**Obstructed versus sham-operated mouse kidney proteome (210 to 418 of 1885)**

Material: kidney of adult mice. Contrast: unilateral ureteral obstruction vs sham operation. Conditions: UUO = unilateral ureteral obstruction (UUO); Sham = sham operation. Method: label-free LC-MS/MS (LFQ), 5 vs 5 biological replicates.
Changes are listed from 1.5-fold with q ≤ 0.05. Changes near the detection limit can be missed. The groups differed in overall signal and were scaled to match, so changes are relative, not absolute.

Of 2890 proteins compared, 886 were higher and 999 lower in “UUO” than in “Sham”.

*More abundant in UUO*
{"gene name": "Serpinb9", "accession": "O08797", "description": "Leukocyte elastase inhibitor", "fold": "23x", "same direction in": "5/5", "q": "2e-05"}
{"gene name": "Trim28", "accession": "Q62318", "description": "Transcription intermediary factor 1-beta", "fold": "22x", "same direction in": "5/5", "q": "6e-06"}
{"gene name": "Ahnak", "accession": "E9Q616", "description": "AHNAK nucleoprotein", "fold": "22x", "same direction in": "5/5", "q": "1e-07"}
{"gene name": "Efhd2", "accession": "Q9D8Y0", "description": "EF-hand domain-containing protein D2", "fold": "22x", "same direction in": "5/5", "q": "9e-09"}
{"gene name": "Mup20", "accession": "Q5FW60", "description": "Major urinary protein 20", "fold": "21x", "same direction in": "5/5", "q": "4e-05"}
{"gene name": "Xdh", "accession": "Q00519", "description": "Xanthine dehydrogenase/oxidase", "fold": "21x", "same direction in": "5/5", "q": "5e-06"}
{"gene name": "Cavin1", "accession": "O54724", "description": "Caveolae-associated protein 1", "fold": "21x", "same direction in": "5/5", "q": 0.0001}
{"gene name": "Rock2", "accession": "P70336", "description": "Rho-associated protein kinase 2", "fold": "21x", "same direction in": "5/5", "q": "9e-05"}
{"gene name": "Krt18", "accession": "P05784", "description": "Keratin, type I cytoskeletal 18", "fold": "20x", "same direction in": "5/5", "q": "7e-07"}
{"gene name": "Isg15", "accession": "Q64339", "description": "Ubiquitin-like protein ISG15", "fold": "20x", "same direction in": "5/5", "q": "3e-07"}
{"gene name": "Itih4", "accession": "A6X935", "description": "Inter alpha-trypsin inhibitor, heavy chain 4", "fold": "20x", "same direction in": "5/5", "q": "9e-05"}
{"gene name": "Erap1", "accession": "Q9EQH2", "description": "Endoplasmic reticulum aminopeptidase 1", "fold": "20x", "same direction in": "5/5", "q": "1e-05"}
{"gene name": "Ehd2", "accession": "Q8BH64", "description": "EH domain-containing protein 2", "fold": "20x", "same direction in": "5/5", "q": "2e-05"}
{"gene name": "Lrg1", "accession": "Q91XL1", "description": "Leucine-rich HEV glycoprotein", "fold": "19x", "same direction in": "5/5", "q": "9e-07"}
{"gene name": "Naalad2", "accession": "Q9CZR2", "description": "N-acetylated-alpha-linked acidic dipeptidase 2", "fold": "19x", "same direction in": "5/5", "q": "3e-06"}
{"gene name": "Snrnp200", "accession": "Q6P4T2", "description": "U5 small nuclear ribonucleoprotein 200 kDa helicase", "fold": "18x", "same direction in": "5/5", "q": "6e-07"}
{"gene name": "Chd4", "accession": "Q6PDQ2", "description": "Chromodomain-helicase-DNA-binding protein 4", "fold": "18x", "same direction in": "5/5", "q": "4e-07"}
{"gene name": "Niban2", "accession": "Q8R1F1", "description": "Protein Niban 2", "fold": "18x", "same direction in": "5/5", "q": "1e-06"}
{"gene name": "Sf3a3", "accession": "Q9D554", "description": "Splicing factor 3A subunit 3", "fold": "17x", "same direction in": "5/5", "q": "8e-07"}
{"gene name": "Serpinb1a", "accession": "Q9D154", "description": "Leukocyte elastase inhibitor A", "fold": "17x", "same direction in": "5/5", "q": "9e-07"}
{"gene name": "C5", "accession": "P06684", "description": "Complement C5", "fold": "17x", "same direction in": "5/5", "q": 0.002}
{"gene name": "Mapk3", "accession": "Q63844", "description": "Mitogen-activated protein kinase 3", "fold": "17x", "same direction in": "5/5", "q": "4e-07"}
{"gene name": "Fhl2", "accession": "O70433", "description": "Four and a half LIM domains protein 2", "fold": "17x", "same direction in": "5/5", "q": "3e-07"}
{"gene name": "Rhog", "accession": "P84096", "description": "Rho-related GTP-binding protein RhoG", "fold": "17x", "same direction in": "5/5", "q": "3e-05"}
{"gene name": "Inhca", "accession": "Q9DBD0", "description": "Inhibitor of carbonic anhydrase", "fold": "17x", "same direction in": "5/5", "q": "9e-07"}
{"gene name": "Psme2", "accession": "P97372", "description": "Proteasome activator complex subunit 2", "fold": "16x", "same direction in": "5/5", "q": "5e-07"}
{"gene name": "Fetub", "accession": "Q9QXC1", "description": "Fetuin-B", "fold": "16x", "same direction in": "5/5", "q": "2e-05"}
{"gene name": "Capg", "accession": "P24452", "description": "Macrophage-capping protein", "fold": "16x", "same direction in": "5/5", "q": "3e-07"}
{"gene name": "Fermt3", "accession": "Q8K1B8", "description": "Fermitin family homolog 3", "fold": "16x", "same direction in": "5/5", "q": "2e-05"}
{"gene name": "Lcp1", "accession": "Q61233", "description": "Plastin-2", "fold": "16x", "same direction in": "5/5", "q": "5e-08"}
{"gene name": "Ipo5", "accession": "Q8BKC5", "description": "Importin-5", "fold": "16x", "same direction in": "5/5", "q": "1e-06"}
{"gene name": "Col1a1", "accession": "P11087", "description": "Collagen alpha-1(I) chain", "fold": "16x", "same direction in": "5/5", "q": "3e-06"}
{"gene name": "Serpina3n", "accession": "Q91WP6", "description": "Serine protease inhibitor A3N", "fold": "16x", "same direction in": "5/5", "q": "2e-05"}
{"gene name": "Des", "accession": "P31001", "description": "Desmin", "fold": "16x", "same direction in": "5/5", "q": "4e-06"}
{"gene name": "Prmt1", "accession": "Q9JIF0", "description": "Protein arginine N-methyltransferase 1", "fold": "16x", "same direction in": "5/5", "q": "4e-06"}
{"gene name": "Arhgdib", "accession": "Q61599", "description": "Rho GDP-dissociation inhibitor 2", "fold": "15x", "same direction in": "5/5", "q": "1e-06"}
{"gene name": "Septin9", "accession": "Q80UG5", "description": "Septin-9", "fold": "15x", "same direction in": "5/5", "q": "3e-08"}
{"gene name": "Apex1", "accession": "P28352", "description": "DNA repair nuclease/redox regulator APEX1", "fold": "15x", "same direction in": "5/5", "q": "1e-07"}
{"gene name": "Cald1", "accession": "Q8VCQ8", "description": "Caldesmon 1", "fold": "15x", "same direction in": "5/5", "q": "8e-06"}
{"gene name": "C8b", "accession": "Q8BH35", "description": "Complement component C8 beta chain", "fold": "15x", "same direction in": "5/5", "q": 0.0008}
{"gene name": "Mcam", "accession": "Q8R2Y2", "description": "Cell surface glycoprotein MUC18", "fold": "15x", "same direction in": "5/5", "q": 0.005}
{"gene name": "Serpinb6", "accession": "Q60854", "description": "Serpin B6", "fold": "14x", "same direction in": "5/5", "q": "3e-07"}
{"gene name": "C4b", "accession": "P01029", "description": "Complement C4-B", "fold": "14x", "same direction in": "5/5", "q": "1e-06"}
{"gene name": "Cfi", "accession": "Q61129", "description": "Complement factor I", "fold": "14x", "same direction in": "5/5", "q": 0.0002}
{"gene name": "Rbp1", "accession": "Q00915", "description": "Retinol-binding protein 1", "fold": "14x", "same direction in": "5/5", "q": 0.0001}
{"gene name": "S100a9", "accession": "P31725", "description": "Protein S100-A9", "fold": "14x", "same direction in": "5/5", "q": "3e-05"}
{"gene name": "Dkc1", "accession": "Q9ESX5", "description": "H/ACA ribonucleoprotein complex subunit DKC1", "fold": "14x", "same direction in": "5/5", "q": 0.0001}
{"gene name": "S100a6", "accession": "P14069", "description": "Protein S100-A6", "fold": "14x", "same direction in": "5/5", "q": "3e-07"}
{"gene name": "Pafah1b3", "accession": "Q61205", "description": "Platelet-activating factor acetylhydrolase IB subunit alpha1", "fold": "14x", "same direction in": "5/5", "q": "3e-07"}
{"gene name": "F2", "accession": "P19221", "description": "Prothrombin", "fold": "14x", "same direction in": "5/5", "q": "5e-05"}
{"gene name": "Mup1", "accession": "Q58EV3", "description": "", "fold": "13x", "same direction in": "5/5", "q": "1e-05"}
{"gene name": "Vtn", "accession": "P29788", "description": "Vitronectin", "fold": "13x", "same direction in": "5/5", "q": 0.0001}

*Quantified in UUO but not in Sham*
{"gene": "Mfap2", "accession": "P55002", "name": "Microfibrillar-associated protein 2", "replicates detected": "5/5"}
{"gene": "Cd44", "accession": "P15379", "name": "CD44 antigen", "replicates detected": "5/5"}
{"gene": "Serpina3g/Serpina3f", "accession": "Q5I2A0", "name": "Serine protease inhibitor A3G", "replicates detected": "5/5"}
{"gene": "Serpine2", "accession": "Q07235", "name": "Glia-derived nexin", "replicates detected": "5/5"}
{"gene": "Gbp7", "accession": "Q91Z40", "name": "Guanylate-binding protein 7", "replicates detected": "5/5"}
{"gene": "Dpt", "accession": "Q9QZZ6", "name": "Dermatopontin", "replicates detected": "5/5"}
{"gene": "Col3a1", "accession": "P08121", "name": "Collagen alpha-1(III) chain", "replicates detected": "5/5"}
{"gene": "Sun2", "accession": "Q8BJS4", "name": "SUN domain-containing protein 2", "replicates detected": "5/5"}
{"gene": "Igkv12-44", "accession": "A0A140T8M2", "name": "Immunoglobulin kappa variable 12-44", "replicates detected": "5/5"}
{"gene": "Jchain", "accession": "P01592", "name": "Immunoglobulin J chain", "replicates detected": "5/5"}
{"gene": "Pdlim1", "accession": "O70400", "name": "PDZ and LIM domain protein 1", "replicates detected": "5/5"}
{"gene": "Crip1", "accession": "P63254", "name": "Cysteine-rich protein 1", "replicates detected": "4/5"}
{"gene": "Ctss", "accession": "O70370", "name": "Cathepsin S", "replicates detected": "5/5"}
{"gene": "S100a4", "accession": "P07091", "name": "Protein S100-A4", "replicates detected": "5/5"}
{"gene": "Lsp1", "accession": "P19973", "name": "Lymphocyte-specific protein 1", "replicates detected": "5/5"}
{"gene": "Itgam", "accession": "P05555", "name": "Integrin alpha-M", "replicates detected": "5/5"}
{"gene": "Tap1", "accession": "P21958", "name": "Antigen peptide transporter 1", "replicates detected": "5/5"}
{"gene": "Siglec1", "accession": "Q62230", "name": "Sialoadhesin", "replicates detected": "5/5"}
{"gene": "2200002D01Rik", "accession": "Q9D809", "name": "RIKEN cDNA 2200002D01 gene", "replicates detected": "4/5"}
{"gene": "Cd14", "accession": "P10810", "name": "Monocyte differentiation antigen CD14", "replicates detected": "5/5"}
{"gene": "Smc3", "accession": "Q9CW03", "name": "Structural maintenance of chromosomes protein 3", "replicates detected": "5/5"}
{"gene": "Gpx7", "accession": "Q99LJ6", "name": "Glutathione peroxidase 7", "replicates detected": "5/5"}
{"gene": "Cbr3", "accession": "Q8K354", "name": "Carbonyl reductase [NADPH] 3", "replicates detected": "4/5"}
{"gene": "Arap1", "accession": "Q4LDD4", "name": "Arf-GAP with Rho-GAP domain, ANK repeat and PH domain-containing protein 1", "replicates detected": "5/5"}
{"gene": "Pld4", "accession": "Q8BG07", "name": "5'-3' exonuclease PLD4", "replicates detected": "5/5"}
{"gene": "Ifi47", "accession": "Q61635", "name": "GTP-binding protein", "replicates detected": "5/5"}
{"gene": "Ctsl", "accession": "P06797", "name": "Procathepsin L", "replicates detected": "5/5"}
{"gene": "Lama2", "accession": "Q60675", "name": "Laminin subunit alpha-2", "replicates detected": "5/5"}
{"gene": "C1qc", "accession": "Q02105", "name": "Complement C1q subcomponent subunit C", "replicates detected": "5/5"}
{"gene": "Fblim1", "accession": "Q71FD7", "name": "Filamin-binding LIM protein 1", "replicates detected": "5/5"}
{"gene": "Sgsh", "accession": "Q9EQ08", "name": "Heparan N-sulfatase", "replicates detected": "4/5"}
{"gene": "Kank2", "accession": "Q8BX02", "name": "KN motif and ankyrin repeat domain-containing protein 2", "replicates detected": "5/5"}
{"gene": "Gucy1b1", "accession": "O54865", "name": "Guanylate cyclase soluble subunit beta-1", "replicates detected": "5/5"}
{"gene": "Cfhr2", "accession": "Q4LDF6", "name": "Complement factor H-related 2", "replicates detected": "4/5"}
{"gene": "Gbp3", "accession": "Q61107", "name": "Guanylate-binding protein 3", "replicates detected": "5/5"}
{"gene": "Elmo1", "accession": "Q8BPU7", "name": "Engulfment and cell motility protein 1", "replicates detected": "5/5"}
{"gene": "Orm2", "accession": "P07361", "name": "Alpha-1-acid glycoprotein 2", "replicates detected": "5/5"}
{"gene": "Lxn", "accession": "P70202", "name": "Latexin", "replicates detected": "5/5"}
{"gene": "Cpb2", "accession": "Q9JHH6", "name": "Carboxypeptidase B2", "replicates detected": "5/5"}
{"gene": "Niban1", "accession": "Q3UW53", "name": "Protein Niban 1", "replicates detected": "5/5"}
{"gene": "Psmb10", "accession": "O35955", "name": "Proteasome subunit beta type-10", "replicates detected": "4/5"}
{"gene": "Lsm8", "accession": "Q6ZWM4", "name": "U6 snRNA-associated Sm-like protein LSm8", "replicates detected": "5/5"}
{"gene": "Rab8b", "accession": "P61028", "name": "Ras-related protein Rab-8B", "replicates detected": "5/5"}
{"gene": "Manba", "accession": "Q8K2I4", "name": "Beta-mannosidase", "replicates detected": "5/5"}
{"gene": "Pten", "accession": "O08586", "name": "Phosphatidylinositol 3,4,5-trisphosphate 3-phosphatase and dual-specificity protein phosphatase PTEN", "replicates detected": "4/5"}
{"gene": "Vcan", "accession": "Q62059", "name": "Versican core protein", "replicates detected": "4/5"}
{"gene": "Igkv6-17", "accession": "P01633", "name": "Immunoglobulin kappa chain variable 6-17", "replicates detected": "5/5"}
{"gene": "Gpx8", "accession": "Q9D7B7", "name": "Probable glutathione peroxidase 8", "replicates detected": "4/5"}
{"gene": "Iigp1", "accession": "Q9QZ85", "name": "Interferon-inducible GTPase 1", "replicates detected": "5/5"}
{"gene": "Colec12", "accession": "Q8K4Q8", "name": "Collectin-12", "replicates detected": "5/5"}
{"gene": "Aspn", "accession": "Q99MQ4", "name": "Asporin", "replicates detected": "4/5"}
{"gene": "Plcd1", "accession": "Q8R3B1", "name": "1-phosphatidylinositol 4,5-bisphosphate phosphodiesterase delta-1", "replicates detected": "5/5"}

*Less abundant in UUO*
{"symbol": "Acox2", "accession": "Q9QXD1", "protein name": "Peroxisomal acyl-coenzyme A oxidase 2", "fold": "30x", "same direction in": "5/5", "q": 0.004}
{"symbol": "Suox", "accession": "Q8R086", "protein name": "Sulfite oxidase, mitochondrial", "fold": "30x", "same direction in": "5/5", "q": 0.0002}
{"symbol": "Vwa8", "accession": "Q8CC88", "protein name": "von Willebrand factor A domain-containing protein 8", "fold": "30x", "same direction in": "5/5", "q": "8e-05"}
{"symbol": "Cmbl", "accession": "Q8R1G2", "protein name": "Carboxymethylenebutenolidase homolog", "fold": "29x", "same direction in": "4/4", "q": "2e-06"}
{"symbol": "Acsm1", "accession": "Q91VA0", "protein name": "Acyl-coenzyme A synthetase ACSM1, mitochondrial", "fold": "28x", "same direction in": "4/4", "q": "6e-05"}
{"symbol": "Anxa13", "accession": "Q99JG3", "protein name": "Annexin A13", "fold": "28x", "same direction in": "2/2", "q": "3e-07"}
{"symbol": "L2hgdh", "accession": "Q91YP0", "protein name": "L-2-hydroxyglutarate dehydrogenase, mitochondrial", "fold": "27x", "same direction in": "4/4", "q": "6e-06"}
{"symbol": "Glyctk", "accession": "Q8QZY2", "protein name": "Glycerate kinase", "fold": "27x", "same direction in": "2/2", "q": 0.0001}
{"symbol": "Mmut", "accession": "P16332", "protein name": "Methylmalonyl-CoA mutase, mitochondrial", "fold": "26x", "same direction in": "5/5", "q": "8e-05"}
{"symbol": "Abat", "accession": "P61922", "protein name": "4-aminobutyrate aminotransferase, mitochondrial", "fold": "26x", "same direction in": "5/5", "q": "5e-06"}
{"symbol": "Pdk3", "accession": "Q922H2", "protein name": "[Pyruvate dehydrogenase (acetyl-transferring)] kinase isozyme 3, mitochondrial", "fold": "25x", "same direction in": "4/4", "q": "1e-06"}
{"symbol": "Acss2", "accession": "Q9QXG4", "protein name": "Acetyl-coenzyme A synthetase, cytoplasmic", "fold": "25x", "same direction in": "5/5", "q": "3e-07"}
{"symbol": "Dhtkd1", "accession": "A2ATU0", "protein name": "2-oxoadipate dehydrogenase complex component E1", "fold": "25x", "same direction in": "4/4", "q": "4e-07"}
{"symbol": "Slco1a1", "accession": "Q9QXZ6", "protein name": "Solute carrier organic anion transporter family member 1A1", "fold": "24x", "same direction in": "2/2", "q": "5e-06"}
{"symbol": "Txnrd2", "accession": "Q9JLT4", "protein name": "Thioredoxin reductase 2, mitochondrial", "fold": "23x", "same direction in": "3/3", "q": "8e-05"}
{"symbol": "Csad", "accession": "Q9DBE0", "protein name": "Cysteine sulfinic acid decarboxylase", "fold": "22x", "same direction in": "5/5", "q": "1e-06"}
{"symbol": "Ndufv3", "accession": "Q3U422", "protein name": "NADH:ubiquinone oxidoreductase core subunit V3", "fold": "22x", "same direction in": "4/4", "q": "8e-06"}
{"symbol": "Hdhd3", "accession": "Q9CYW4", "protein name": "Haloacid dehalogenase-like hydrolase domain-containing protein 3", "fold": "21x", "same direction in": "4/4", "q": 0.0002}
{"symbol": "Atp11a", "accession": "P98197", "protein name": "Phospholipid-transporting ATPase IH", "fold": "21x", "same direction in": "5/5", "q": "9e-05"}
{"symbol": "Ush1c", "accession": "Q9ES64", "protein name": "Harmonin", "fold": "21x", "same direction in": "2/2", "q": "4e-07"}
{"symbol": "Mtx2", "accession": "O88441", "protein name": "Metaxin-2", "fold": "20x", "same direction in": "4/4", "q": "1e-05"}
{"symbol": "Gpm6a", "accession": "P35802", "protein name": "Neuronal membrane glycoprotein M6-a", "fold": "20x", "same direction in": "3/3", "q": "5e-07"}
{"symbol": "Cyp2j5", "accession": "O54749", "protein name": "Cytochrome P450 2J5", "fold": "20x", "same direction in": "5/5", "q": "1e-05"}
{"symbol": "Slc5a8", "accession": "Q8BYF6", "protein name": "Sodium-coupled monocarboxylate transporter 1", "fold": "20x", "same direction in": "3/3", "q": "3e-06"}
{"symbol": "Bckdha", "accession": "P50136", "protein name": "2-oxoisovalerate dehydrogenase subunit alpha, mitochondrial", "fold": "19x", "same direction in": "5/5", "q": "1e-06"}
{"symbol": "Coq9", "accession": "Q8K1Z0", "protein name": "Ubiquinone biosynthesis protein COQ9, mitochondrial", "fold": "19x", "same direction in": "5/5", "q": "4e-05"}
{"symbol": "Acsl1", "accession": "P41216", "protein name": "Long-chain-fatty-acid--CoA ligase 1", "fold": "19x", "same direction in": "5/5", "q": "4e-06"}
{"symbol": "Hgd", "accession": "O09173", "protein name": "Homogentisate 1,2-dioxygenase", "fold": "19x", "same direction in": "5/5", "q": 0.0005}
{"symbol": "Papss2", "accession": "O88428", "protein name": "Bifunctional 3'-phosphoadenosine 5'-phosphosulfate synthase 2", "fold": "19x", "same direction in": "4/4", "q": "4e-06"}
{"symbol": "Cyp2a4/Cyp2a5", "accession": "P15392", "protein name": "Cytochrome P450 2A4", "fold": "19x", "same direction in": "2/2", "q": 0.0003}
{"symbol": "Slc5a10", "accession": "Q5SWY8", "protein name": "Sodium/mannose cotransporter SLC5A10", "fold": "19x", "same direction in": "4/4", "q": "1e-06"}
{"symbol": "Pm20d1", "accession": "Q8C165", "protein name": "N-fatty-acyl-amino acid synthase/hydrolase PM20D1", "fold": "18x", "same direction in": "5/5", "q": "1e-05"}
{"symbol": "Akr1c14", "accession": "Q91WT7", "protein name": "3-alpha-hydroxysteroid dehydrogenase type 1", "fold": "18x", "same direction in": "4/4", "q": "3e-06"}
{"symbol": "Hsd17b8", "accession": "P50171", "protein name": "(3R)-3-hydroxyacyl-CoA dehydrogenase", "fold": "18x", "same direction in": "4/4", "q": "2e-05"}
{"symbol": "Sardh", "accession": "Q99LB7", "protein name": "Sarcosine dehydrogenase, mitochondrial", "fold": "18x", "same direction in": "5/5", "q": "5e-06"}
{"symbol": "Cluh", "accession": "Q5SW19", "protein name": "Clustered mitochondria protein homolog", "fold": "17x", "same direction in": "3/3", "q": "3e-07"}
{"symbol": "Echdc1", "accession": "Q9D9V3", "protein name": "Ethylmalonyl-CoA decarboxylase", "fold": "17x", "same direction in": "3/3", "q": 0.0003}
{"symbol": "Cyp4b1", "accession": "Q64462", "protein name": "Cytochrome P450 4B1", "fold": "17x", "same direction in": "5/5", "q": 0.0001}
{"symbol": "Aldh8a1", "accession": "Q8BH00", "protein name": "2-aminomuconic semialdehyde dehydrogenase", "fold": "17x", "same direction in": "5/5", "q": "1e-05"}
{"symbol": "Dcxr", "accession": "Q91X52", "protein name": "L-xylulose reductase", "fold": "16x", "same direction in": "5/5", "q": 0.0001}
{"symbol": "Far1", "accession": "Q922J9", "protein name": "Fatty acyl-CoA reductase 1", "fold": "16x", "same direction in": "2/2", "q": "4e-06"}
{"symbol": "Dnaja3", "accession": "Q99M87", "protein name": "DnaJ homolog subfamily A member 3, mitochondrial", "fold": "16x", "same direction in": "4/4", "q": "3e-07"}
{"symbol": "Nat8f3/Nat8f7", "accession": "Q9JIY8", "protein name": "N-acetyltransferase family 8 member 3", "fold": "16x", "same direction in": "4/4", "q": "2e-06"}
{"symbol": "Pls1", "accession": "Q3V0K9", "protein name": "Plastin-1", "fold": "16x", "same direction in": "5/5", "q": "4e-05"}
{"symbol": "Pdzk1", "accession": "Q9JIL4", "protein name": "Na(+)/H(+) exchange regulatory cofactor NHE-RF3", "fold": "16x", "same direction in": "5/5", "q": "3e-05"}
{"symbol": "Slc25a15", "accession": "Q9WVD5", "protein name": "Mitochondrial ornithine transporter 1", "fold": "16x", "same direction in": "4/4", "q": "4e-06"}
{"symbol": "Ppcs", "accession": "Q8VDG5", "protein name": "Phosphopantothenate--cysteine ligase", "fold": "16x", "same direction in": "4/4", "q": "3e-06"}
{"symbol": "Slc33a1", "accession": "Q99J27", "protein name": "Acetyl-coenzyme A transporter 1", "fold": "15x", "same direction in": "5/5", "q": "1e-06"}
{"symbol": "Fmo1", "accession": "P50285", "protein name": "Flavin-containing monooxygenase 1", "fold": "15x", "same direction in": "5/5", "q": "3e-07"}
{"symbol": "S100g", "accession": "P97816", "protein name": "Protein S100-G", "fold": "15x", "same direction in": "5/5", "q": "2e-07"}
{"symbol": "Gcdh", "accession": "Q60759", "protein name": "Glutaryl-CoA dehydrogenase, mitochondrial", "fold": "15x", "same direction in": "4/4", "q": 0.0002}
{"symbol": "Ugt1a10", "accession": "E9PXN7", "protein name": "UDP-glucuronosyltransferase", "fold": "14x", "same direction in": "4/4", "q": 0.0003}

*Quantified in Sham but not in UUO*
{"gene": "Q8VE95", "accession": "Q8VE95", "description": "UPF0598 protein C8orf82 homolog", "replicates detected": "5/5"}
{"gene": "Gcsh", "accession": "Q91WK5", "description": "Glycine cleavage system H protein, mitochondrial", "replicates detected": "5/5"}
{"gene": "Rnf114", "accession": "Q9ET26", "description": "E3 ubiquitin-protein ligase RNF114", "replicates detected": "5/5"}
{"gene": "Timm8b", "accession": "P62077", "description": "Mitochondrial import inner membrane translocase subunit Tim8 B", "replicates detected": "5/5"}
{"gene": "Gldc", "accession": "Q91W43", "description": "Glycine dehydrogenase (decarboxylating), mitochondrial", "replicates detected": "4/5"}
{"gene": "Mrpl9", "accession": "Q99N94", "description": "Large ribosomal subunit protein bL9m", "replicates detected": "5/5"}
{"gene": "Uqcc5", "accession": "Q8C1Q6", "description": "Ubiquinol-cytochrome c reductase complex assembly factor 5", "replicates detected": "4/5"}
{"gene": "Slc22a8", "accession": "O88909", "description": "Organic anion transporter 3", "replicates detected": "5/5"}
{"gene": "Oxnad1", "accession": "Q8VE38", "description": "Oxidoreductase NAD-binding domain-containing protein 1", "replicates detected": "5/5"}
{"gene": "Anks4b", "accession": "Q8K3X6", "description": "Ankyrin repeat and SAM domain-containing protein 4B", "replicates detected": "5/5"}
{"gene": "Mfsd4b5", "accession": "E9PYY6", "description": "Major facilitator superfamily domain containing 4B5", "replicates detected": "5/5"}
{"gene": "C2cd2l", "accession": "Q80X80", "description": "Phospholipid transfer protein C2CD2L", "replicates detected": "5/5"}
{"gene": "Ces1e", "accession": "Q64176", "description": "Carboxylesterase 1E", "replicates detected": "5/5"}
{"gene": "Cpt1b", "accession": "Q924X2", "description": "Carnitine O-palmitoyltransferase 1, muscle isoform", "replicates detected": "4/5"}
{"gene": "Gamt", "accession": "O35969", "description": "Guanidinoacetate N-methyltransferase", "replicates detected": "4/5"}
{"gene": "Pex11g", "accession": "Q6P6M5", "description": "Peroxisomal membrane protein 11C", "replicates detected": "5/5"}
{"gene": "Ddo", "accession": "Q922Z0", "description": "D-aspartate oxidase", "replicates detected": "4/5"}
{"gene": "Nat8f5", "accession": "Q9QXS8", "description": "Probable N-acetyltransferase family 8 member 5", "replicates detected": "5/5"}
{"gene": "Slc8a1", "accession": "P70414", "description": "Sodium/calcium exchanger 1", "replicates detected": "5/5"}
{"gene": "Tmem126a", "accession": "Q9D8Y1", "description": "Transmembrane protein 126A", "replicates detected": "5/5"}
{"gene": "Armc1", "accession": "Q9D7A8", "description": "Armadillo repeat-containing protein 1", "replicates detected": "5/5"}
{"gene": "Acbd5", "accession": "Q5XG73", "description": "Acyl-CoA-binding domain-containing protein 5", "replicates detected": "5/5"}
{"gene": "Slc15a2", "accession": "Q9ES07", "description": "Solute carrier family 15 member 2", "replicates detected": "5/5"}
{"gene": "Mrpl48", "accession": "Q8JZS9", "description": "Large ribosomal subunit protein mL48", "replicates detected": "5/5"}
{"gene": "Misp3", "accession": "A0A087WQ89", "description": "MISP family member 3", "replicates detected": "5/5"}
{"gene": "Mrpl37", "accession": "Q921S7", "description": "Large ribosomal subunit protein mL37", "replicates detected": "5/5"}
{"gene": "Timm29", "accession": "Q8BGX2", "description": "Mitochondrial import inner membrane translocase subunit Tim29", "replicates detected": "5/5"}
{"gene": "Sptbn2", "accession": "Q68FG2", "description": "Spectrin beta chain", "replicates detected": "4/5"}
{"gene": "Sco2", "accession": "Q8VCL2", "description": "Protein SCO2 homolog, mitochondrial", "replicates detected": "5/5"}
{"gene": "Usp2", "accession": "O88623", "description": "Ubiquitin carboxyl-terminal hydrolase 2", "replicates detected": "5/5"}
{"gene": "Dmtn", "accession": "Q9WV69", "description": "Dematin", "replicates detected": "5/5"}
{"gene": "Oxsm", "accession": "Q9D404", "description": "3-oxoacyl-[acyl-carrier-protein] synthase, mitochondrial", "replicates detected": "5/5"}
{"gene": "Mrps5", "accession": "Q99N87", "description": "Small ribosomal subunit protein uS5m", "replicates detected": "5/5"}
{"gene": "Gm4952", "accession": "Q5FW57", "description": "Glycine N-acyltransferase-like protein", "replicates detected": "4/5"}
{"gene": "Gpt", "accession": "Q8QZR5", "description": "Alanine aminotransferase 1", "replicates detected": "5/5"}
{"gene": "Abcc2", "accession": "Q8VI47", "description": "ATP-binding cassette sub-family C member 2", "replicates detected": "5/5"}
{"gene": "Mrpl13", "accession": "Q9D1P0", "description": "Large ribosomal subunit protein uL13m", "replicates detected": "5/5"}
{"gene": "Selenoo", "accession": "Q9DBC0", "description": "Protein adenylyltransferase SelO, mitochondrial", "replicates detected": "5/5"}
{"gene": "Coa7", "accession": "Q921H9", "description": "Cytochrome c oxidase assembly factor 7", "replicates detected": "5/5"}
{"gene": "Pde4c", "accession": "Q3UEI1", "description": "3',5'-cyclic-AMP phosphodiesterase 4C", "replicates detected": "4/5"}
{"gene": "Clrn3", "accession": "Q8BHH8", "description": "Clarin-3", "replicates detected": "4/5"}
{"gene": "Rogdi", "accession": "Q3TDK6", "description": "Protein rogdi homolog", "replicates detected": "4/5"}
{"gene": "Slc22a5/Slc22a21", "accession": "Q9Z0E8", "description": "Organic cation/carnitine transporter 2", "replicates detected": "4/5"}
{"gene": "Rbks", "accession": "Q8R1Q9", "description": "Ribokinase", "replicates detected": "4/5"}
{"gene": "Yars2", "accession": "Q8BYL4", "description": "Tyrosine--tRNA ligase, mitochondrial", "replicates detected": "5/5"}
{"gene": "Cgref1", "accession": "Q8R1U2", "description": "Cell growth regulator with EF hand domain protein 1", "replicates detected": "5/5"}
{"gene": "Snx27", "accession": "Q3UHD6", "description": "Sorting nexin-27", "replicates detected": "4/5"}
{"gene": "Sirt5", "accession": "Q8K2C6", "description": "NAD-dependent protein deacylase sirtuin-5, mitochondrial", "replicates detected": "5/5"}
{"gene": "Mrpl47", "accession": "Q8K2Y7", "description": "Large ribosomal subunit protein uL29m", "replicates detected": "4/5"}
{"gene": "Mcat", "accession": "Q8R3F5", "description": "Malonyl-CoA-acyl carrier protein transacylase, mitochondrial", "replicates detected": "5/5"}
{"gene": "Hbb-y", "accession": "P02104", "description": "Hemoglobin subunit epsilon-Y2", "replicates detected": "4/5"}
{"gene": "Pnkd", "accession": "Q69ZP3", "description": "Probable thioesterase PNKD", "replicates detected": "4/5"}
{"gene": "Pam16", "accession": "Q9CQV1", "description": "Mitochondrial import inner membrane translocase subunit TIM16", "replicates detected": "4/5"}